## Saccharomyces cerevisiae SRP-independent targeting protein 3 (PHO88)

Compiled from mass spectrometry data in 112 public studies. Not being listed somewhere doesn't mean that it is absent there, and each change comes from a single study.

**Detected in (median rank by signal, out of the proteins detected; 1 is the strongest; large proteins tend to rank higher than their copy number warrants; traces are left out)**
• cultured cells | rank 400 of 2900 (88 studies, middle half 300 to 580)
• meiotic cells | rank 480 of 2600 (1 study)
• colonies | rank 730 of 2500 (1 study)

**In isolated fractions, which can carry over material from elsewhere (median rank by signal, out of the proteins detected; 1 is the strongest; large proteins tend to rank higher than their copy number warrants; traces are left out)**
• cultured cells, ER membranes, Elo3 immunoisolation | rank 1 of 2100 (1 study)
• cultured cells, vacuolar membrane | rank 11 of 2600 (1 study)
• cultured cells, ER membranes, Rtn1 immunoisolation | rank 11 of 1600 (1 study)
• cultured cells, 6,000 g pellet | rank 34 of 4000 (1 study)
• cultured cells, carbonate-washed membranes | rank 57 of 2900 (1 study)
• cultured cells, 3,000 g pellet | rank 73 of 3900 (1 study)
• cultured cells, 1,000 g pellet | rank 110 of 3900 (1 study)
• cultured cells, nucleus | rank 110 of 3400 (2 studies, 89 to 130)
• cultured cells, 12,000 g pellet | rank 120 of 3600 (1 study)
• cultured cells, mitochondria | rank 160 of 2800 (4 studies, 52 to 400)
• cultured cells, vacuoles | rank 150 of 1600 (4 studies, 32 to 180)
• cultured cells, 24,000 g pellet | rank 250 of 3400 (1 study)
• cultured cells, insoluble fraction | rank 280 of 3000 (2 studies, 250 to 320)
• cultured cells, crude membranes | rank 310 of 3500 (1 study)
• cultured cells, soluble fraction | rank 220 of 1500 (2 studies, 180 to 270)
• cultured cells, pellet fraction (high molecular weight complexes) | rank 230 of 830 (1 study)
• cultured cells, chromatin | rank 590 of 4300 (2 studies, 310 to 860)
• cultured cells, ribosomes | rank 450 of 1900 (1 study)

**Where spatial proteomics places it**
• endoplasmic reticulum | yeast cells

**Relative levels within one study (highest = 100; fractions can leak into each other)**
• fractions of cultured cells: ER membranes, Rtn1 immunoisolation 100, carbonate-washed membranes 18, crude membranes 7, whole 3
• fractions of cultured cells: 100 kDa filter retentate 100, 50 kDa filter retentate 24, 30 kDa filter retentate 15
• fractions of cultured cells: 6,000 g pellet 100, 3,000 g pellet 90, 1,000 g pellet 72, 12,000 g pellet 42, down to cytosol 1

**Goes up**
• nitrogen limitation (C/N 50) vs carbon limitation — Saccharomyces cerevisiae chemostat cultures at dilution rate 0.2 per hour — 3-fold (n=2)
• nitrogen limitation (C/N 115) vs carbon limitation — Saccharomyces cerevisiae chemostat cultures at dilution rate 0.2 per hour — 4.3-fold (n=2)
• 10 mM 3-AT (15 min) vs untreated, monosome fraction — sucrose gradient fractions of formaldehyde-crosslinked cytoplasmic extracts from Saccharomyces cerevisiae BY4741 cells — 2.2-fold (n=4)
• oleate vs glucose as carbon source — whole cells of Saccharomyces cerevisiae strain BY4741 — 1.6-fold (n=4)

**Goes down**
• Zeocin vs untreated, in wild-type cells — chromatin fraction of alpha-factor G1-arrested Saccharomyces cerevisiae cells — 1.5-fold (n=3)
• 37 °C for 60 min vs 25 °C, Hsf1-depleted Msn2/4-deleted cells — Saccharomyces cerevisiae cells — 2.4-fold (n=3)
• desiccated and rehydrated soluble fraction vs total lysate — clarified lysate of Saccharomyces cerevisiae BY4742 cells from log-phase culture — 6.7-fold (n=3)
• ethanol vs glucose as carbon source, wild type — Saccharomyces cerevisiae cells — 2-fold (n=4)

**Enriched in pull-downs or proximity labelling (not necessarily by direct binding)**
• His-Hsc82 pull-down vs untagged strain pull-down — cobalt-affinity pull-downs from UV-irradiated Saccharomyces cerevisiae W303 cells — 4.8-fold (n=3)
• ALFA-tagged Lcb1 pull-down vs untagged control pull-down — anti-ALFA pull-downs from Saccharomyces cerevisiae cells — 14-fold (n=3)
• Phb2-FLAG pull-down vs untagged wild-type control, LDS elution — anti-FLAG pull-downs from lysed mitochondria of Saccharomyces cerevisiae — 3.5-fold (n=3)

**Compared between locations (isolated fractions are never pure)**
• pellet vs supernatant fraction, unstressed — high-speed sedimentation fractions of cross-linked lysate of Saccharomyces cerevisiae cells expressing Myc-tagged Tpk3 — 1.8-fold lower (n=3)
• Elo3-isolated ER membranes vs whole cell lysate — Saccharomyces cerevisiae cells expressing Elo3 bait grown in SCD complete medium — 29-fold higher (n=3)
• Rtn1-isolated ER membranes vs whole cell lysate — Saccharomyces cerevisiae cells expressing Rtn1 bait grown in SCD complete medium — 26-fold higher (n=3)

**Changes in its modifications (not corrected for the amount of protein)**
• S157 phosphorylation (P38264): heat shock vs exponential growth, both untreated — Saccharomyces cerevisiae cells grown in SD medium — 2.3-fold lower (n=3)